== Saccharomyces cerevisiae GYP8 GTPase-activating protein GYP8 ==

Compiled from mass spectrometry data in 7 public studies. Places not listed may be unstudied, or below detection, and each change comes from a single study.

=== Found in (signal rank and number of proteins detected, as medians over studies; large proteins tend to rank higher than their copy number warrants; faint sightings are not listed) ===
cultured cells — #2800 of 4400 (2 studies, 2600 to 3000)

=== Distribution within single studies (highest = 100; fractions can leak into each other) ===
fractions of cultured cells: 3,000 g pellet 100, 1,000 g pellet 81, 6,000 g pellet 41, 12,000 g pellet 12

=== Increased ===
whole cells of Saccharomyces cerevisiae strain BY4741 | oleate vs glucose as carbon source | 3.5x (n=4)

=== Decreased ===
clarified lysate of Saccharomyces cerevisiae BY4742 cells from log-phase culture | desiccated and rehydrated soluble fraction vs total lysate | 1.6x (n=3)

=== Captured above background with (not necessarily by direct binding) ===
anti-FLAG pull-downs from lysed mitochondria of Saccharomyces cerevisiae | Phb2-FLAG pull-down vs untagged wild-type control, LDS elution | 2.8x (n=3)

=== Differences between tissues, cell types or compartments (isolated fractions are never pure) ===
Saccharomyces cerevisiae cells expressing Elo3 bait grown in SCD complete medium | Elo3-isolated ER membranes vs whole cell lysate | 19x higher (n=3)